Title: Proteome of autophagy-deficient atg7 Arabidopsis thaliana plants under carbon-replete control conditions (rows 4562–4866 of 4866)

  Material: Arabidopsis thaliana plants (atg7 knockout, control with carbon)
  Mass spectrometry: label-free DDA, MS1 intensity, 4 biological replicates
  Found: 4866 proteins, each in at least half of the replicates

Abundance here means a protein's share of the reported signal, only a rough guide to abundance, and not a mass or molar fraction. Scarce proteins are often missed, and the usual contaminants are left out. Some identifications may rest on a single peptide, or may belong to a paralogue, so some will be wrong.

At2g44360 (Ecotropic viral integration site protein): 0.39 ppm; CRSP (CO(2)-response secreted protease): 0.39 ppm; At5g09270 ((thale cress) hypothetical protein): 0.38 ppm; SRP14 (Signal recognition particle 14 kDa protein): 0.38 ppm; IWS1 (Protein IWS1 homolog 1): 0.38 ppm; At4g32870 (At4g32870): 0.38 ppm; PUX7 (Plant UBX domain-containing protein 7): 0.37 ppm; TOM6 (Mitochondrial import receptor subunit TOM6 homolog): 0.37 ppm; At2g44630 (F-box/kelch-repeat protein At2g44630): 0.36 ppm, found in 2 of 4; At5g15910 (NAD(P)-binding Rossmann-fold superfamily protein): 0.36 ppm; At4g22285 (Ubiquitin C-terminal hydrolases superfamily protein): 0.36 ppm; At5g09700 (Glycosyl hydrolase family protein): 0.35 ppm, found in 2 of 4; RPS29A (Small ribosomal subunit protein uS14z/uS14y/uS14x): 0.35 ppm; PRIN2 (Protein PLASTID REDOX INSENSITIVE 2, chloroplastic): 0.35 ppm; AT5G35690.1 (Wss1/SPRTN type repair protease B): 0.35 ppm; At5g65960 (Uncharacterized protein): 0.35 ppm; At5g15760 (Small ribosomal subunit protein cS23y): 0.34 ppm; At5g06830 (CDK5RAP3 protein homolog): 0.34 ppm; AT3G43470.1: 0.34 ppm; PLT5 (Polyol transporter 5): 0.34 ppm.
RPL36AA (Large ribosomal subunit protein eL42z/eL42y): 0.33 ppm; TOM20-4 (Mitochondrial import receptor subunit TOM20-4): 0.33 ppm; XTH22 (Xyloglucan endotransglucosylase/hydrolase protein 22): 0.33 ppm, found in 2 of 4; At2g20050/At2g20040 (Protein phosphatase 2C and cyclic nucleotide-binding/kinase domain-containing protein): 0.33 ppm; NPC3 (Non-specific phospholipase C3): 0.33 ppm; At4g21770 (RNA pseudouridine synthase 6, chloroplastic): 0.33 ppm; At3g07460 (Transmembrane protein): 0.33 ppm; MDN1 (Midasin): 0.32 ppm; SUC2 (Sucrose transport protein SUC2): 0.32 ppm; At3g63260 (non-specific serine/threonine protein kinase): 0.32 ppm, found in 3 of 4; At5g10740 (Probable protein phosphatase 2C 69): 0.32 ppm; LTP10 (Non-specific lipid-transfer protein 10): 0.32 ppm; At3g06530 (Uncharacterized protein At3g06530): 0.32 ppm; KIN14B (Kinesin-like protein KIN-14B): 0.32 ppm; SEC10a (Exocyst complex component SEC10a): 0.32 ppm; WDR5A (COMPASS-like H3K4 histone methylase component WDR5A): 0.32 ppm, found in 2 of 4; SUVR2 (Probable inactive histone-lysine N-methyltransferase SUVR2): 0.32 ppm; PPA3 (Soluble inorganic pyrophosphatase 3): 0.31 ppm; At1g43860 (At1g43860): 0.31 ppm; CYP705A22 (Cytochrome P450 705A22): 0.31 ppm.
ATJ2 (Chaperone protein dnaJ 2): 0.31 ppm; THIM (Hydroxyethylthiazole kinase): 0.31 ppm; At3g05730 (Defensin-like protein 205): 0.31 ppm; UBQ12 (Polyubiquitin 12): 0.3 ppm; BGAL2 (Beta-galactosidase 2): 0.3 ppm; GCD1 (Small ribosomal subunit protein mS75): 0.3 ppm; ATE1 (Arginyl-tRNA--protein transferase 1): 0.3 ppm; WDL5 (Protein WVD2-like 5): 0.3 ppm; SEC8 (Exocyst complex component SEC8): 0.29 ppm; At3g03040 (F-box protein At3g03040): 0.29 ppm; At3g26240 (Cysteine/Histidine-rich C1 domain family protein): 0.29 ppm, found in 3 of 4; ELF5A-1 (Eukaryotic translation initiation factor 5A-1): 0.29 ppm; SCD2 (Coiled-coil domain-containing protein SCD2): 0.29 ppm; ELC (Protein ELC): 0.28 ppm; At3g02710 (ARM repeat superfamily protein): 0.28 ppm; AT4G16330.2: 0.28 ppm; At2g39420 (Putative phospholipase): 0.28 ppm; NUP43 (Nuclear pore complex protein NUP43): 0.28 ppm; 2ODDC23.2 (Homoarginine-6-hydroxylase 2-ODD-C23.2): 0.28 ppm; HAL3A (Phosphopantothenoylcysteine decarboxylase): 0.27 ppm.
CDS2 (Phosphatidate cytidylyltransferase 2): 0.27 ppm, found in 3 of 4; OEP61 (Outer envelope protein 61): 0.27 ppm; At3g49140 (Uncharacterized protein At3g49140): 0.27 ppm; NUP133 (Nuclear pore complex protein NUP133): 0.27 ppm; FY (Flowering time control protein FY): 0.27 ppm, found in 3 of 4; TIC21 (Protein TIC 21, chloroplastic): 0.27 ppm; PDIL5-4 (Protein disulfide-isomerase 5-4): 0.27 ppm; TON1B (Protein TONNEAU 1b): 0.27 ppm; ACT9 (Putative actin-9): 0.27 ppm, found in 2 of 4; ATJ8 (Chaperone protein dnaJ 8, chloroplastic): 0.26 ppm; At1g07700 (Thioredoxin-like 4, chloroplastic): 0.26 ppm, found in 2 of 4; COX17-1 (Cytochrome c oxidase copper chaperone 1): 0.26 ppm; AT1G19140.2: 0.26 ppm; At4g31740 (Sec1/munc18-like (SM) proteins superfamily): 0.25 ppm; AATP1 (ADP,ATP carrier protein 1, chloroplastic): 0.25 ppm, found in 3 of 4; ACA10 (Calcium-transporting ATPase 10, plasma membrane-type): 0.25 ppm; MBF1B (Multiprotein-bridging factor 1b): 0.25 ppm; At3g21300 (tRNA methyltransferase 2a): 0.24 ppm; NAS1 (Nicotianamine synthase 1): 0.24 ppm; AT5G16260.1 (EARLY FLOWERING 9): 0.24 ppm.
At3g46920 (Protein kinase superfamily protein with octicosapeptide/Phox/Bem1p domain): 0.24 ppm; BZIP18 (bZIP transcription factor 18): 0.24 ppm; S-ACP-DES1 (Stearoyl-[acyl-carrier-protein] 9-desaturase 1, chloroplastic): 0.24 ppm; ND5 (NADH-ubiquinone oxidoreductase chain 5): 0.24 ppm; BRL1 (Serine/threonine-protein kinase BRI1-like 1): 0.24 ppm; At3g58660 ((thale cress) hypothetical protein): 0.24 ppm; PHOX4 (Protein PHOX4): 0.24 ppm; At3g27180 (At3g27180): 0.23 ppm; CYP71B19 (Cytochrome P450 71B19): 0.23 ppm, found in 2 of 4; AAO (L-ascorbate oxidase): 0.23 ppm; PRORP1 (Proteinaceous RNase P 1, chloroplastic/mitochondrial): 0.23 ppm; At1g48110 (evolutionarily conserved C-terminal region 7): 0.23 ppm; ECT4 (YTH domain-containing protein ECT4): 0.23 ppm; At5g07480 (KAR-UP oxidoreductase 1): 0.23 ppm; ABC1K3 (Protein ACTIVITY OF BC1 COMPLEX KINASE 3, chloroplastic): 0.22 ppm; HSP21.7 (21.7 kDa class VI heat shock protein): 0.22 ppm; DEK4 (DEK domain-containing chromatin-associated protein 4): 0.22 ppm; CRWN1 (Protein CROWDED NUCLEI 1): 0.22 ppm; At1g17330 (cyclic nucleotidedependent phosphodiesterase 1): 0.22 ppm; PAP18 (Purple acid phosphatase 18): 0.22 ppm.
RPS17D (Small ribosomal subunit protein eS17w): 0.21 ppm, found in 2 of 4; CEP3 (KDEL-tailed cysteine endopeptidase CEP3): 0.21 ppm; QUA2 (Probable pectin methyltransferase QUA2): 0.21 ppm; At5g07080 (HXXXD-type acyl-transferase family protein): 0.21 ppm; NAR1 (Protein NAR1): 0.2 ppm; At1g48090 (Calcium-dependent lipid-binding family protein): 0.2 ppm, found in 3 of 4; SMG7 (Nonsense-mediated mRNA decay factor SMG7): 0.2 ppm; At2g04570 (GDSL esterase/lipase At2g04570): 0.2 ppm; At5g50840 (Alpha-taxilin-like protein): 0.2 ppm; ATL41 (E3 ubiquitin-protein ligase ATL41): 0.2 ppm; TON1A (Protein TONNEAU 1a): 0.2 ppm; PUX9 (Plant UBX domain-containing protein 9): 0.19 ppm; NOP5-1 (Probable nucleolar protein 5-1): 0.19 ppm; At5g03460 ((thale cress) hypothetical protein): 0.19 ppm, found in 2 of 4; At2g24420 (AT2G24420 protein): 0.19 ppm; FLA15 (Fasciclin-like arabinogalactan protein 15): 0.19 ppm; FER2 (Ferritin-2, chloroplastic): 0.19 ppm, found in 3 of 4; At2g37460 (WAT1-related protein At2g37460): 0.18 ppm; UBP5 (Ubiquitin carboxyl-terminal hydrolase 5): 0.18 ppm, found in 3 of 4; ATG4B (Cysteine protease ATG4b): 0.18 ppm.
POL (Protein phosphatase 2C 32): 0.18 ppm; At1g75040 (Pathogenesis-related protein 5): 0.18 ppm, found in 3 of 4; INVD (Probable alkaline/neutral invertase D): 0.18 ppm; COR15B (Protein COLD-REGULATED 15B, chloroplastic): 0.18 ppm; At5g35735 (Cytochrome b561 and DOMON domain-containing protein At5g35735): 0.18 ppm; At3g18270 (cytochrome P450, family 77, subfamily A, polypeptide 5 pseudogene): 0.18 ppm, found in 2 of 4; At3g30340 (WAT1-related protein At3g30340): 0.17 ppm; AT3G23760.1 (Transferring glycosyl group transferase): 0.17 ppm, found in 2 of 4; ATL6 (E3 ubiquitin-protein ligase ATL6): 0.17 ppm; GMII (Alpha-mannosidase 2): 0.17 ppm; At2g41150 (Plant/protein): 0.17 ppm; At4g24100 (Protein kinase domain-containing protein): 0.17 ppm; UGT73B5 (UDP-glycosyltransferase 73B5): 0.17 ppm; AT5G19290.1: 0.16 ppm; AT3G49990.1: 0.16 ppm; At1g09290 (Uncharacterized protein At1g09290): 0.16 ppm; At1g16270 (B4 Raf-like protein kinase): 0.16 ppm; At5g15640 (Mitochondrial substrate carrier family protein): 0.16 ppm; ML2 (Protein MEI2-like 2): 0.16 ppm, found in 3 of 4; AT1G54380.1: 0.15 ppm.
At3g55600 (At3g55600): 0.15 ppm; APX6 (Putative L-ascorbate peroxidase 6): 0.15 ppm; KLCR2 (Protein KINESIN LIGHT CHAIN-RELATED 2): 0.14 ppm; XLG2 (Extra-large guanine nucleotide-binding protein 2): 0.14 ppm, found in 3 of 4; ECT1 (YTH domain-containing protein ECT1): 0.14 ppm; HDA9 (Histone deacetylase 9): 0.14 ppm; At3g53040 (Late embryogenesis abundant protein At3g53040): 0.14 ppm; RABA1D (Ras-related protein RABA1d): 0.13 ppm; At2g42310 (Uncharacterized protein): 0.13 ppm; At5g05360 (At5g05360): 0.13 ppm; AT3G52660.2: 0.13 ppm; AHL (3',5'-bisphosphate nucleotidase AHL): 0.13 ppm; At1g79270 (evolutionarily conserved C-terminal region 8): 0.13 ppm; At2g32450 (Uncharacterized TPR repeat-containing protein At2g32450): 0.12 ppm; At1g12850 (At1g12850/F13K23_8): 0.12 ppm; ABCB28 (ABC transporter B family member 28): 0.12 ppm; At1g64760 (Glucan endo-1,3-beta-glucosidase 8): 0.12 ppm; At5g61450 (P-loop containing nucleoside triphosphate hydrolases superfamily protein): 0.12 ppm; NRPB9B (DNA-directed RNA polymerases II, IV and V subunit 9B): 0.11 ppm; GOS12 (Golgi SNAP receptor complex member 1-2): 0.11 ppm.
SIS8 (Probable serine/threonine-protein kinase SIS8): 0.11 ppm; SYD (Chromatin structure-remodeling complex protein SYD): 0.11 ppm; At2g26730 (Probable inactive receptor kinase At2g26730): 0.11 ppm; At3g07810 (Putative RNA-binding protein): 0.11 ppm; TOR1 (Microtubule-associated protein TORTIFOLIA1): 0.11 ppm; At5g12120 ((thale cress) hypothetical protein): 0.11 ppm; NUDT27 (Nudix hydrolase 27, chloroplastic): 0.11 ppm; MO2 (Monooxygenase 2): 0.11 ppm; At4g00750 (Probable methyltransferase PMT15): 0.1 ppm; At1g63010 (SPX domain-containing membrane protein At1g63010): 0.1 ppm; NOA1 (NO-associated protein 1, chloroplastic/mitochondrial): 0.1 ppm; At1g29370 (GBF-interacting protein 1 N-terminal domain-containing protein): 0.1 ppm; CLASP (CLIP-associated protein): 0.099 ppm; MKP1 (Protein-tyrosine-phosphatase MKP1): 0.097 ppm; MAX2 (F-box protein MAX2): 0.097 ppm, found in 2 of 4; AT3G56630.1 (cytochrome P450, family 94, subfamily D, polypeptide 2): 0.097 ppm; PPX1 (Serine/threonine-protein phosphatase PP-X isozyme 1): 0.096 ppm; AHL29 (AT-hook motif nuclear-localized protein 29): 0.094 ppm; MAP1D (Methionine aminopeptidase 1D, chloroplastic/mitochondrial): 0.094 ppm, found in 3 of 4; RSL1 (E3 ubiquitin-protein ligase RSL1): 0.093 ppm.
At5g05570 (Tomosyn): 0.093 ppm; At3g29240 (AT3g29240/MXO21_9): 0.093 ppm, found in 3 of 4; At5g03440 ((thale cress) hypothetical protein): 0.092 ppm; At1g45150 (Alpha-1,6-mannosyl-glycoprotein 2-beta-N-acetylglucosaminyltransferase): 0.092 ppm, found in 3 of 4; OCP3 (Protein OVEREXPRESSOR OF CATIONIC PEROXIDASE 3): 0.091 ppm; At1g72090 (Threonylcarbamoyladenosine tRNA methylthiotransferase): 0.091 ppm; PHR2 (Blue-light photoreceptor PHR2): 0.09 ppm; RH7 (DEAD-box ATP-dependent RNA helicase 7): 0.089 ppm, found in 3 of 4; UEV1A (Ubiquitin-conjugating enzyme E2 variant 1A): 0.088 ppm; AT1G67630.1 (DNA polymerase alpha 2, EMBRYO DEFECTIVE 2814): 0.087 ppm; UPL3 (E3 ubiquitin-protein ligase UPL3): 0.086 ppm; PMS1 (DNA mismatch repair protein PMS1): 0.086 ppm, found in 3 of 4; At5g18630 (Alpha/beta-Hydrolases superfamily protein): 0.084 ppm; SYP122 (Syntaxin-122): 0.082 ppm; SAP7 (Zinc finger A20 and AN1 domain-containing stress-associated protein 7): 0.081 ppm; SAMC1 (S-adenosylmethionine carrier 1, chloroplastic/mitochondrial): 0.08 ppm, found in 2 of 4; NAPRT2 (Nicotinate phosphoribosyltransferase 2): 0.08 ppm, found in 2 of 4; At1g33530 (Putative F-box protein At1g33530): 0.079 ppm; At1g08760 (CORTICAL MICROTUBULE DISORDERING2): 0.079 ppm; TOZ (Protein TORMOZ EMBRYO DEFECTIVE): 0.078 ppm, found in 3 of 4.
At2g07667 (Uncharacterized protein): 0.078 ppm, found in 2 of 4; PIRL4 (Plant intracellular Ras-group-related LRR protein 4): 0.076 ppm; At1g27435 (Uncharacterized protein): 0.075 ppm; TIM17-1 (Mitochondrial import inner membrane translocase subunit TIM17-1): 0.075 ppm; At5g15030 (Paired amphipathic helix (PAH2) superfamily protein): 0.073 ppm; At5g13200 (GEM-like protein 5): 0.072 ppm; At2g15240 (At2g15240/F15A23.2): 0.071 ppm; At3g15351 (Uncharacterized protein): 0.07 ppm; RPS10A (Small ribosomal subunit protein eS10z): 0.069 ppm, found in 3 of 4; EXO70H1 (Exocyst complex component EXO70H1): 0.069 ppm; SNL2 (Paired amphipathic helix protein Sin3-like 2): 0.068 ppm; AG (Floral homeotic protein AGAMOUS): 0.066 ppm; At3g23540 (Serine aminopeptidase S33 domain-containing protein): 0.063 ppm; TIC (Protein TIME FOR COFFEE): 0.063 ppm; At4g26620 (Sucrase-like protein): 0.062 ppm; SR45 (Serine/arginine-rich splicing factor SR45): 0.061 ppm; At5g15280 (Pentatricopeptide repeat-containing protein At5g15280, mitochondrial): 0.061 ppm; HHT1 (Omega-hydroxypalmitate O-feruloyl transferase): 0.06 ppm; MT3 (Metallothionein-like protein 3): 0.058 ppm; At3g15410 (Leucine-rich repeat (LRR) family protein): 0.057 ppm.
At3g56320 (Polymerase nucleotidyl transferase domain-containing protein): 0.057 ppm, found in 3 of 4; MAP65-6 (65-kDa microtubule-associated protein 6): 0.056 ppm, found in 3 of 4; At1g58110 (Basic-leucine zipper (BZIP) transcription factor family protein): 0.055 ppm; At2g45330 (embryo defective 1067, 2' tRNA phosphotransferase): 0.055 ppm, found in 2 of 4; SDT (Spermidine sinapoyl-CoA acyltransferase): 0.053 ppm, found in 2 of 4; PIRL1 (Plant intracellular Ras-group-related LRR protein 1): 0.052 ppm; PICBP (Calmodulin binding protein PICBP): 0.052 ppm, found in 3 of 4; At5g52370 (28S ribosomal S34 protein): 0.051 ppm, found in 3 of 4; DEK2 (DEK domain-containing chromatin-associated protein 2): 0.051 ppm; ALDH22A1 (Aldehyde dehydrogenase 22A1): 0.051 ppm, found in 3 of 4; UPL4 (E3 ubiquitin-protein ligase UPL4): 0.049 ppm; AT5G17910.3: 0.049 ppm; LWD1 (WD repeat-containing protein LWD1): 0.049 ppm; CRY1 (Cryptochrome-1): 0.048 ppm; MCU2 (Calcium uniporter protein 2, mitochondrial): 0.048 ppm; PAT07 (Probable protein S-acyltransferase 7): 0.048 ppm, found in 3 of 4; At1g08160 (Uncharacterized protein At1g08160): 0.048 ppm; At3g59630 (2-(3-amino-3-carboxypropyl)histidine synthase subunit 2): 0.048 ppm, found in 3 of 4; At1g43900 (Probable protein phosphatase 2C 11): 0.046 ppm; PAPS4 (Nuclear poly(A) polymerase 4): 0.046 ppm.
SEC16B (Protein transport protein SEC16B homolog): 0.045 ppm; At2g29880 (Uncharacterized protein At2g29880): 0.044 ppm, found in 2 of 4; At1g80030 (DNA J protein A7): 0.044 ppm; At2g40070 (Basic Proline-rich Protein 1): 0.044 ppm; CLPX3 (CLP protease regulatory subunit CLPX3, mitochondrial): 0.043 ppm; CXE15 (Strigolactones hydrolase CXE15): 0.042 ppm, found in 3 of 4; SCPL3 (Serine carboxypeptidase-like 3): 0.042 ppm; HMGB7 (High mobility group B protein 7): 0.042 ppm; JAL5 (Jacalin-related lectin 5): 0.042 ppm; XRCC1 (DNA-repair protein XRCC1): 0.041 ppm; RPS16-2 (Small ribosomal subunit protein bS16m/bS16c): 0.04 ppm; BAG3 (BAG family molecular chaperone regulator 3): 0.038 ppm, found in 3 of 4; At3g17160 (At3g17160): 0.037 ppm; At4g30100 (P-loop containing nucleoside triphosphate hydrolases superfamily protein): 0.036 ppm; At3g58640 (non-specific serine/threonine protein kinase): 0.036 ppm; RRA3 (Arabinosyltransferase RRA3): 0.035 ppm, found in 3 of 4; At4g33140 (AT4g33140/F4I10_70): 0.035 ppm, found in 3 of 4; AT5G08450.2 (Histone Deacetylation Complex 1, RXT3-like): 0.034 ppm; At1g73460 (plant-specific dual-specificity tyrosine phosphorylation-regulated kinase 2A): 0.034 ppm; At3g01660 (At3g01660): 0.032 ppm.
PEX19-1 (Peroxisome biogenesis protein 19-1): 0.029 ppm, found in 3 of 4; SYP41 (Tlg2p-like protein a): 0.029 ppm; At1g01770 (Propionyl-CoA carboxylase): 0.029 ppm; At5g52890 (AT hook motif-containing protein): 0.029 ppm; SRC2 (Protein SRC2 homolog): 0.029 ppm, found in 2 of 4; MSSP1 (Monosaccharide-sensing protein 1): 0.029 ppm, found in 3 of 4; HDT1 (Histone deacetylase HDT1): 0.028 ppm; At2g41600 (Mitochondrial glycoprotein family protein): 0.028 ppm, found in 3 of 4; MOS1 (Protein MODIFIER OF SNC1 1): 0.028 ppm, found in 2 of 4; FC2 (Ferrochelatase-2, chloroplastic): 0.028 ppm, found in 3 of 4; CAMTA2 (Calmodulin-binding transcription activator 2): 0.028 ppm; At1g11330 (G-type lectin S-receptor-like serine/threonine-protein kinase At1g11330): 0.026 ppm, found in 3 of 4; HSP23.5 (23.5 kDa heat shock protein, mitochondrial): 0.025 ppm; PXG3 (Probable peroxygenase 3): 0.025 ppm; At3g54350 (embryo defective 1967): 0.025 ppm, found in 3 of 4; FHY1 (Flavin mononucleotide hydrolase 1, chloroplatic): 0.025 ppm; PDP3 (PWWP domain-containing protein 3): 0.024 ppm, found in 3 of 4; At1g30910 (MOSC domain-containing protein): 0.024 ppm, found in 2 of 4; At3g57780 (Nucleolar-like protein): 0.02 ppm, found in 3 of 4; At4g19150 (Ankyrin repeat family protein): 0.02 ppm.
CASP3 (Casparian strip membrane protein 3): 0.019 ppm; At1g04140 (Transducin family protein / WD-40 repeat family protein): 0.017 ppm, found in 3 of 4; CPL2 (RNA polymerase II C-terminal domain phosphatase-like 2): 0.017 ppm; At4g26965 (NADH dehydrogenase [ubiquinone] 1 alpha subcomplex subunit 12): 0.016 ppm; At5g11280 ((thale cress) hypothetical protein): 0.015 ppm; SOT15 (Cytosolic sulfotransferase 15): 0.013 ppm, found in 2 of 4; NRPB6B (DNA-directed RNA polymerases II and V subunit 6B): 0.013 ppm, found in 3 of 4; At1g05070 (At1g05070/T7A14_6): 0.013 ppm; CXE7 (Probable carboxylesterase 7): 0.013 ppm, found in 2 of 4; WOX14 (WUSCHEL-related homeobox 14): 0.012 ppm, found in 2 of 4; AT1G09850.1 (xylem bark cysteine peptidase 3): 0.012 ppm, found in 2 of 4; At2g18900 (Uncharacterized protein At2g18900): 0.011 ppm, found in 3 of 4; At1g75560 (CCHC-type domain-containing protein): 0.01 ppm; At4g01860 (At4g01860): 0.01 ppm, found in 2 of 4; At4g01290 (Conserved Binding of eIF4E 1): 0.0098 ppm, found in 3 of 4; MBD11 (Methyl-CpG-binding domain-containing protein 11): 0.0094 ppm, found in 2 of 4; DCP2 (mRNA-decapping enzyme subunit 2): 0.0073 ppm; At3g26250 (Cysteine/Histidine-rich C1 domain family protein): 0.0071 ppm, found in 2 of 4; At4g31830 ((thale cress) hypothetical protein): 0.007 ppm, found in 2 of 4; At3g62240 (Putative zinc-finger protein): 0.0068 ppm.
RBR1 (Retinoblastoma-related protein 1): 0.0068 ppm; TRAF1A (TNF receptor-associated factor homolog 1a): 0.0063 ppm; At1g04200 (Dymeclin): 0.0034 ppm; At2g22795 (Uncharacterized protein): 0.0031 ppm, found in 3 of 4; VAL1 (B3 domain-containing transcription repressor VAL1): 0.003 ppm, found in 2 of 4.